**Proteome of human GP2d colorectal cancer cells treated with DMSO vehicle (rows 1–258 of 6724)**

GP2d is a human colorectal adenocarcinoma cell line driven by a mutant KRAS allele. These cells were exposed only to the DMSO vehicle, so they serve as the untreated reference in a study of a small-molecule KRAS degrader. Whole-cell lysates were measured by tandem-mass-tag quantitative proteomics.

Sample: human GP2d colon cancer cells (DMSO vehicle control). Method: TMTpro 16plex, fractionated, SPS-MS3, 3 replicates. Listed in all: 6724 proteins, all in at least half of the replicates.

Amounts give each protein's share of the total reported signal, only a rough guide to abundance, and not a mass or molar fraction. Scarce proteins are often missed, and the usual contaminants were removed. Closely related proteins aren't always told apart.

• GAPDH, Glyceraldehyde-3-phosphate dehydrogenase: 2.4%
• AHNAK, Neuroblast differentiation-associated protein AHNAK: 0.94%
• EEF1A1/EEF1A1P5, Elongation factor 1-alpha 1: 0.6%
• ENO1, Alpha-enolase: 0.52%
• HSPD1, 60 kDa heat shock protein, mitochondrial: 0.49%
• RPL10A, Large ribosomal subunit protein uL1: 0.42%
• KRT18, Keratin, type I cytoskeletal 18: 0.42%
• EEF2, Elongation factor 2: 0.41%
• PSMA4, Proteasome subunit alpha type-4: 0.4%
• RPS6, Small ribosomal subunit protein eS6: 0.38%
• RPL23A, Large ribosomal subunit protein uL23: 0.37%
• RRBP1, Ribosome-binding protein 1: 0.35%
• HSPA5, Endoplasmic reticulum chaperone BiP: 0.34%
• SPTBN1, Spectrin beta chain, non-erythrocytic 1: 0.34%
• FLNA, Filamin-A: 0.34%
• MYH9, Myosin-9: 0.33%
• PRKDC, DNA-dependent protein kinase catalytic subunit: 0.33%
• PGAM1, Phosphoglycerate mutase 1: 0.32%
• FASN, Fatty acid synthase: 0.31%
• ANXA2/ANXA2P2, Annexin A2: 0.3%
• P4HB, Protein disulfide-isomerase: 0.3%
• ATP5F1A, ATP synthase F(1) complex subunit alpha, mitochondrial: 0.29%
• HNRNPA2B1, Heterogeneous nuclear ribonucleoproteins A2/B1: 0.28%
• AHCY, Adenosylhomocysteinase: 0.27%
• IQGAP1, Ras GTPase-activating-like protein IQGAP1: 0.27%
• CCT5, T-complex protein 1 subunit epsilon: 0.27%
• DSP, Desmoplakin: 0.26%
• RPS3, Small ribosomal subunit protein uS3: 0.25%
• LRPPRC, Leucine-rich PPR motif-containing protein, mitochondrial: 0.24%
• TALDO1, Transaldolase: 0.24%
• DYNC1H1, Cytoplasmic dynein 1 heavy chain 1: 0.23%
• RPS13, Small ribosomal subunit protein uS15: 0.23%
• RPS23, Small ribosomal subunit protein uS12: 0.22%
• VCL, Vinculin: 0.22%
• HSP90AB1, Heat shock protein HSP 90-beta: 0.22%
• NCL, Nucleolin: 0.22%
• ACTN4, Alpha-actinin-4: 0.22%
• IPO5, Importin-5: 0.21%
• PRDX1, Peroxiredoxin-1: 0.2%
• XRCC6, X-ray repair cross-complementing protein 6: 0.2%
• DHX9, ATP-dependent RNA helicase A: 0.2%
• EEF1G, Elongation factor 1-gamma: 0.2%
• CALR, Calreticulin: 0.2%
• YBX1, Y-box-binding protein 1: 0.2%
• CCT8, T-complex protein 1 subunit theta: 0.19%
• CCT2, T-complex protein 1 subunit beta: 0.19%
• VIL1, Villin-1: 0.19%
• SET/SETSIP, Protein SET: 0.19%
• VCP, Transitional endoplasmic reticulum ATPase: 0.19%
• H4C1, Histone H4: 0.19%
• UBA1, Ubiquitin-like modifier-activating enzyme 1: 0.19%
• ALDH18A1, Delta-1-pyrroline-5-carboxylate synthase: 0.19%
• GCN1, Stalled ribosome sensor GCN1: 0.19%
• ATP1A1, Sodium/potassium-transporting ATPase subunit alpha-1: 0.19%
• FLNB, Filamin-B: 0.18%
• LDHB, L-lactate dehydrogenase B chain: 0.17%
• LDHA, L-lactate dehydrogenase A chain: 0.17%
• DDX21, Nucleolar RNA helicase 2: 0.17%
• CCT7, T-complex protein 1 subunit eta: 0.17%
• RPS27A/UBC/UBB, Ubiquitin-ribosomal protein eS31 fusion protein: 0.17%
• LMNA, Prelamin-A/C: 0.17%
• HNRNPA0, Heterogeneous nuclear ribonucleoprotein A0: 0.17%
• SMAP, Small acidic protein: 0.17%
• CDH17, Cadherin-17: 0.17%
• PPIB, Peptidyl-prolyl cis-trans isomerase B: 0.16%
• RPS24, Small ribosomal subunit protein eS24: 0.16%
• CFL1, Cofilin-1: 0.16%
• NUDC, Nuclear migration protein nudC: 0.16%
• TPI1, Triosephosphate isomerase: 0.16%
• HSP90B1, Endoplasmin: 0.16%
• ACAA2, 3-ketoacyl-CoA thiolase, mitochondrial: 0.16%
• TKT, Transketolase: 0.16%
• PRKCSH, Glucosidase 2 subunit beta: 0.16%
• TAGLN2, Transgelin-2: 0.16%
• CAD, Multifunctional protein CAD: 0.16%
• HNRNPM, Heterogeneous nuclear ribonucleoprotein M: 0.16%
• RUVBL2, RuvB-like 2: 0.15%
• PRPF8, Pre-mRNA-processing-splicing factor 8: 0.15%
• PARP1, Poly [ADP-ribose] polymerase 1: 0.15%
• PSMA1, Proteasome subunit alpha type-1: 0.15%
• EPPK1, Epiplakin: 0.15%
• EEF1B2, Elongation factor 1-beta: 0.15%
• CLTC, Clathrin heavy chain 1: 0.15%
• PA2G4, Proliferation-associated protein 2G4: 0.15%
• HSP90AA1, Heat shock protein HSP 90-alpha: 0.15%
• STIP1, Stress-induced-phosphoprotein 1: 0.15%
• ACO2, Aconitate hydratase, mitochondrial: 0.14%
• SLC3A2, Amino acid transporter heavy chain SLC3A2: 0.14%
• PLEC, Plectin: 0.14%
• HADHA, Trifunctional enzyme subunit alpha, mitochondrial: 0.14%
• MTHFD1, C-1-tetrahydrofolate synthase, cytoplasmic: 0.14%
• CCT4, T-complex protein 1 subunit delta: 0.14%
• CLIC1, Chloride intracellular channel protein 1: 0.14%
• PGK1, Phosphoglycerate kinase 1: 0.14%
• PDIA6, Protein disulfide-isomerase A6: 0.14%
• EIF3A, Eukaryotic translation initiation factor 3 subunit A: 0.13%
• ASS1, Argininosuccinate synthase: 0.13%
• TUBB4B, Tubulin beta-4B chain: 0.13%
• LGALS4, Galectin-4: 0.13%
• JUP, Junction plakoglobin: 0.13%
• COPA, Coatomer subunit alpha: 0.13%
• PDIA3, Protein disulfide-isomerase A3: 0.13%
• HSPA8, Heat shock cognate 71 kDa protein: 0.13%
• SNRNP200, U5 small nuclear ribonucleoprotein 200 kDa helicase: 0.13%
• RPS3A, Small ribosomal subunit protein eS1: 0.13%
• GSTM3, Glutathione S-transferase Mu 3: 0.13%
• IDH1, Isocitrate dehydrogenase [NADP] cytoplasmic: 0.13%
• PNP, Purine nucleoside phosphorylase: 0.13%
• GPI, Glucose-6-phosphate isomerase: 0.13%
• COX4I1, Cytochrome c oxidase subunit 4 isoform 1, mitochondrial: 0.13%
• PRMT1, Protein arginine N-methyltransferase 1: 0.13%
• ITGB4, Integrin beta-4: 0.13%
• FH, Fumarate hydratase, mitochondrial: 0.13%
• SEC31A, Protein transport protein Sec31A: 0.13%
• VDAC2, Non-selective voltage-gated ion channel VDAC2: 0.13%
• ACLY, ATP-citrate synthase: 0.13%
• ATP2A2, Sarcoplasmic/endoplasmic reticulum calcium ATPase 2: 0.13%
• CBX3, Chromobox protein homolog 3: 0.13%
• LRRC59, Leucine-rich repeat-containing protein 59: 0.13%
• GFPT1, Glutamine--fructose-6-phosphate aminotransferase [isomerizing] 1: 0.12%
• LETM1, Mitochondrial proton/calcium exchanger protein: 0.12%
• PSMD11, 26S proteasome non-ATPase regulatory subunit 11: 0.12%
• CCT3, T-complex protein 1 subunit gamma: 0.12%
• ITGA6, Integrin alpha-6: 0.12%
• CKAP4, Cytoskeleton-associated protein 4: 0.12%
• HSPA9, Stress-70 protein, mitochondrial: 0.12%
• AARS1, Alanine--tRNA ligase, cytoplasmic: 0.12%
• EIF4A3, Eukaryotic initiation factor 4A-III: 0.12%
• COPB1, Coatomer subunit beta: 0.12%
• EPRS1, Bifunctional glutamate/proline--tRNA ligase: 0.12%
• CAP1, Adenylyl cyclase-associated protein 1: 0.12%
• TPR, Nucleoprotein TPR: 0.12%
• PPIA, Peptidyl-prolyl cis-trans isomerase A: 0.12%
• CAT, Catalase: 0.12%
• RPS2, Small ribosomal subunit protein uS5: 0.12%
• MVP, Major vault protein: 0.12%
• RPS9, Small ribosomal subunit protein uS4: 0.12%
• MKI67, Proliferation marker protein Ki-67: 0.12%
• ATP5F1B, ATP synthase F(1) complex subunit beta, mitochondrial: 0.11%
• RUVBL1, RuvB-like 1: 0.11%
• GOT2, Aspartate aminotransferase, mitochondrial: 0.11%
• SSB, Lupus La protein: 0.11%
• PPA1, Inorganic pyrophosphatase: 0.11%
• HYOU1, Hypoxia up-regulated protein 1: 0.11%
• TPT1, Translationally-controlled tumor protein: 0.11%
• EIF5B, Eukaryotic translation initiation factor 5B: 0.11%
• TLN1, Talin-1: 0.11%
• RARS1, Arginine--tRNA ligase, cytoplasmic: 0.11%
• SND1, Staphylococcal nuclease domain-containing protein 1: 0.11%
• YWHAG, 14-3-3 protein gamma: 0.11%
• YWHAE, 14-3-3 protein epsilon: 0.11%
• MDH2, Malate dehydrogenase, mitochondrial: 0.11%
• VDAC1, Non-selective voltage-gated ion channel VDAC1: 0.1%
• S100A10, Protein S100-A10: 0.1%
• VPS35, Vacuolar protein sorting-associated protein 35: 0.1%
• TRIM28, Transcription intermediary factor 1-beta: 0.1%
• SF3B3, Splicing factor 3B subunit 3: 0.1%
• PRDX5, Peroxiredoxin-5, mitochondrial: 0.099%
• HMGN1, Non-histone chromosomal protein HMG-14: 0.099%
• ACTN1, Alpha-actinin-1: 0.098%
• SRSF1, Serine/arginine-rich splicing factor 1: 0.098%
• ANXA3, Annexin A3: 0.098%
• PDCD6IP, Programmed cell death 6-interacting protein: 0.097%
• ILF3, Interleukin enhancer-binding factor 3: 0.096%
• RPL9, Large ribosomal subunit protein uL6: 0.096%
• RPS5, Small ribosomal subunit protein uS7: 0.095%
• PSMD1, 26S proteasome non-ATPase regulatory subunit 1: 0.095%
• EIF3B, Eukaryotic translation initiation factor 3 subunit B: 0.095%
• UBR4, E3 ubiquitin-protein ligase UBR4: 0.095%
• ILF2, Interleukin enhancer-binding factor 2: 0.094%
• DDX18, ATP-dependent RNA helicase DDX18: 0.093%
• NPM1, Nucleophosmin: 0.093%
• PYGB, Glycogen phosphorylase, brain form: 0.093%
• SLC12A2, Solute carrier family 12 member 2: 0.093%
• KTN1, Kinectin: 0.092%
• FKBP4, Peptidyl-prolyl cis-trans isomerase FKBP4: 0.091%
• HNRNPR, Heterogeneous nuclear ribonucleoprotein R: 0.091%
• LONP1, Lon protease homolog, mitochondrial: 0.091%
• GDI2, Rab GDP dissociation inhibitor beta: 0.091%
• NPEPPS, Puromycin-sensitive aminopeptidase: 0.091%
• HADH, Hydroxyacyl-coenzyme A dehydrogenase, mitochondrial: 0.09%
• EEA1, Early endosome antigen 1: 0.09%
• TFRC, Transferrin receptor protein 1: 0.09%
• PSMD2, 26S proteasome non-ATPase regulatory subunit 2: 0.09%
• DDX1, ATP-dependent RNA helicase DDX1: 0.089%
• CKAP5, Cytoskeleton-associated protein 5: 0.089%
• OSBP, Oxysterol-binding protein 1: 0.089%
• OLA1, Obg-like ATPase 1: 0.089%
• AFG3L2, Mitochondrial inner membrane m-AAA protease component AFG3L2: 0.089%
• SFPQ, Splicing factor, proline- and glutamine-rich: 0.089%
• FAT1, Protocadherin Fat 1: 0.088%
• PSME1, Proteasome activator complex subunit 1: 0.088%
• MYOF, Myoferlin: 0.088%
• WARS1, Tryptophan--tRNA ligase, cytoplasmic: 0.087%
• NAT10, RNA cytidine acetyltransferase: 0.087%
• SELENBP1, Methanethiol oxidase: 0.087%
• IARS1, Isoleucine--tRNA ligase, cytoplasmic: 0.087%
• LMNB2, Lamin-B2: 0.087%
• RANBP1, Ran-specific GTPase-activating protein: 0.087%
• DARS1, Aspartate--tRNA ligase, cytoplasmic: 0.087%
• CTNNA1, Catenin alpha-1: 0.086%
• CALU, Calumenin: 0.086%
• KIF5B, Kinesin-1 heavy chain: 0.086%
• HSPA1A/HSPA1B, Heat shock 70 kDa protein 1A: 0.086%
• EZR, Ezrin: 0.086%
• RPS12, Small ribosomal subunit protein eS12: 0.085%
• RPL4, Large ribosomal subunit protein uL4: 0.085%
• ALDH2, Aldehyde dehydrogenase, mitochondrial: 0.085%
• ECHS1, Enoyl-CoA hydratase, mitochondrial: 0.084%
• ANXA4, Annexin A4: 0.084%
• TRAP1, Heat shock protein 75 kDa, mitochondrial: 0.084%
• EPCAM, Epithelial cell adhesion molecule: 0.083%
• ATP1B1, Sodium/potassium-transporting ATPase subunit beta-1: 0.083%
• ACSF2, Medium-chain acyl-CoA ligase ACSF2, mitochondrial: 0.083%
• SUCLG2, Succinate--CoA ligase [GDP-forming] subunit beta, mitochondrial: 0.083%
• RANGAP1, Ran GTPase-activating protein 1: 0.082%
• RACK1, Small ribosomal subunit protein RACK1: 0.082%
• HSPA6/HSPA7, Heat shock 70 kDa protein 6: 0.082%
• RPL18A, Large ribosomal subunit protein eL20: 0.081%
• CSDE1, Cold shock domain-containing protein E1: 0.081%
• RPS4X/RPS4Y1, Small ribosomal subunit protein eS4, X isoform: 0.081%
• TARS1, Threonine--tRNA ligase 1, cytoplasmic: 0.081%
• EFTUD2, 116 kDa U5 small nuclear ribonucleoprotein component: 0.081%
• PAICS, Bifunctional phosphoribosylaminoimidazole carboxylase/phosphoribosylaminoimidazole succinocarboxamide synthetase: 0.081%
• DDAH1, N(G),N(G)-dimethylarginine dimethylaminohydrolase 1: 0.081%
• GOLGB1, Golgin subfamily B member 1: 0.08%
• CAND1, Cullin-associated NEDD8-dissociated protein 1: 0.08%
• GART, Trifunctional purine biosynthetic protein adenosine-3: 0.08%
• SUPT16H, FACT complex subunit SPT16: 0.079%
• CCT6A, T-complex protein 1 subunit zeta: 0.079%
• RPL7A, Large ribosomal subunit protein eL8: 0.079%
• RPN2, Dolichyl-diphosphooligosaccharide--protein glycosyltransferase subunit 2: 0.079%
• LARS1, Leucine--tRNA ligase, cytoplasmic: 0.079%
• NOS3, Nitric oxide synthase 3: 0.079%
• NONO, Non-POU domain-containing octamer-binding protein: 0.079%
• RPLP0/RPLP0P6, Large ribosomal subunit protein uL10: 0.078%
• RPN1, Dolichyl-diphosphooligosaccharide--protein glycosyltransferase subunit 1: 0.078%
• RPL6, Large ribosomal subunit protein eL6: 0.078%
• RPS11, Small ribosomal subunit protein uS17: 0.078%
• TCP1, T-complex protein 1 subunit alpha: 0.078%
• ATP5F1C, ATP synthase F(1) complex subunit gamma, mitochondrial: 0.078%
• CAPRIN1, Caprin-1: 0.078%
• UGGT1, UDP-glucose:glycoprotein glucosyltransferase 1: 0.078%
• UGDH, UDP-glucose 6-dehydrogenase: 0.077%
• TXNDC5, Thioredoxin domain-containing protein 5: 0.076%
• PSAT1, Phosphoserine aminotransferase: 0.075%
• RANBP2, E3 SUMO-protein ligase RanBP2: 0.075%
• MARS1, Methionine--tRNA ligase, cytoplasmic: 0.075%
• QARS1, Glutamine--tRNA ligase: 0.075%
• GEMIN5, Gem-associated protein 5: 0.074%
• HACD3, Very-long-chain (3R)-3-hydroxyacyl-CoA dehydratase 3: 0.074%
• ME2, NAD-dependent malic enzyme, mitochondrial: 0.074%
• ALDH9A1, 4-trimethylaminobutyraldehyde dehydrogenase: 0.074%
• ANXA1, Annexin A1: 0.074%
• PSMD3, 26S proteasome non-ATPase regulatory subunit 3: 0.073%
• RTCB, RNA-splicing ligase RtcB homolog: 0.073%
• PGM1, Phosphoglucomutase-1: 0.073%
• ACADM, Medium-chain specific acyl-CoA dehydrogenase, mitochondrial: 0.073%

The most abundant proteins are glycolytic enzymes such as GAPDH and alpha-enolase, translation factors, ribosomal proteins and chaperones, as expected for a cultured cell line. Epithelial and intestinal markers appear near the top, including keratin 18, desmoplakin and the brush-border actin-bundling protein villin-1, consistent with the line's colonic epithelial origin.